edd Phosphogluconate dehydratase in Escherichia coli

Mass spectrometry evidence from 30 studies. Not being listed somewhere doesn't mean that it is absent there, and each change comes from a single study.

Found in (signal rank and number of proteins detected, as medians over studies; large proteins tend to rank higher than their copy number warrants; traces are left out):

- cultured cells (Escherichia coli with Eggerthella lenta) [rank 780 of 1300 (1 study)]
- cultured cells (Escherichia coli with Escherichia virus T7) [rank 1200 of 2700 (1 study)]
- cultured cells [rank 1200 of 2000 (26 studies, middle half 820 to 1300)]
- biofilm [rank 1700 of 2600 (1 study)]

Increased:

- Escherichia coli K-12 cells | editing-deficient IleRS vs wild-type IleRS, both with clpB deletion and valine added | 1.5x (n=4)
- Escherichia coli K-12 MG1655 cells grown in Gutnick minimal medium and nitrogen-starved for 24 h | hfq deletion vs wild type | 1.6x (n=3)
- Escherichia coli ATCC 25922 grown to early stationary phase in Mueller-Hinton broth | nitroxoline-resistant mutant M1 vs wild type | 2.7x (n=4)
- Escherichia coli K-12 MG1655 cultures | 5x rnpA49 amplification vs rnpA49 parent, both at 40 C | 1.5x (n=2)
- Escherichia coli cells grown in M9 minimal medium | glucose plus casamino acids vs glucose only, strain LY177 | 1.6x (n=3)

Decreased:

- uropathogenic Escherichia coli CFT073 cells grown in MOPS glucose minimal medium | aerobic vs anaerobic growth, wild type | 2.8x (n=3)
- Escherichia coli K-12 MG1655 cells grown in Gutnick minimal medium and nitrogen-starved for 24 h | sdsR deletion vs wild type | 1.3x (n=3)
- Escherichia coli K-12 MG1655 cultures | 5x rnpA49 amplification vs rnpA49 parent, both at 30 C | 1.5x (n=2)
- Escherichia coli cells grown in M9 minimal medium | strain LY177 vs strain BW25113, both in glucose | 1.5x (n=3)
- soluble fraction of E. coli delta metC cells grown in minimal medium to stationary phase | Resc4 expression vs natural metC expression | 2.9x (n=3)